## EML2 (EMAP like 2) in Sus scrofa

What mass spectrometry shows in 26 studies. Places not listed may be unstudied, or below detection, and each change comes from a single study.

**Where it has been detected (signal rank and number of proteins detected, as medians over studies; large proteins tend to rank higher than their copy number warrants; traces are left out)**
• pituitary gland [rank 370 of 6400 (1 study)]
• oocytes [rank 250 of 1700 (1 study)]
• lung [rank 580 of 4600 (1 study)]
• fermented sausage (Sus scrofa with Lactococcus lactis) [rank 400 of 1900 (1 study)]
• pancreatic ductal organoids [rank 960 of 8300 (1 study)]
• artery [rank 520 of 2100 (1 study)]
• stomach pylorus [rank 750 of 3000 (1 study)]
• pancreas [rank 1200 of 6500 (2 studies, 930 to 1400)]
• endometrium [rank 1100 of 5100 (1 study)]
• lung lower lobe [rank 860 of 3200 (1 study)]
• lung upper lobe [rank 850 of 2900 (1 study)]
• lung [rank 1100 of 4200 (2 studies, 990 to 1200)]
• jejunum [rank 1000 of 3500 (1 study)]
• skeletal muscle [rank 1000 of 3000 (1 study)]
• cerebral cortex [rank 1300 of 4600 (1 study)]
• blood plasma [rank 650 of 1000 (1 study)]
• caudate nucleus [rank 1500 of 5100 (1 study)]
• heart [rank 1100 of 2400 (1 study)]
• heart left ventricle [rank 1200 of 2400 (2 studies, 820 to 1500)]
• duodenum [rank 1400 of 3500 (1 study)]
• stomach fundus [rank 1300 of 2400 (1 study)]
• longissimus dorsi muscle [rank 1800 of 5100 (1 study)]
• proximal colon [rank 1600 of 3500 (1 study)]
• ileum [rank 1600 of 3300 (1 study)]
• granulosa cells [rank 1600 of 3100 (1 study)]
• anterior pituitary cells [rank 2500 of 6400 (1 study)]
• kidney [rank 1800 of 3300 (1 study)]
• liver [rank 3600 of 5600 (1 study)]

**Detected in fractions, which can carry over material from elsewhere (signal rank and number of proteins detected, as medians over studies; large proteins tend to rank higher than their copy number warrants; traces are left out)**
• seminal plasma, extracellular vesicles [rank 450 of 1700 (2 studies, 440 to 470)]

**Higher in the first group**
• longissimus dorsi muscle of large-body Lijiang pigs; 6 months vs 0 months old, large-body Lijiang pigs: 3.1× (n=3)
• longissimus dorsi muscle of small-body Lijiang pigs; 6 months vs 0 months old, small-body Lijiang pigs: 3.7× (n=3)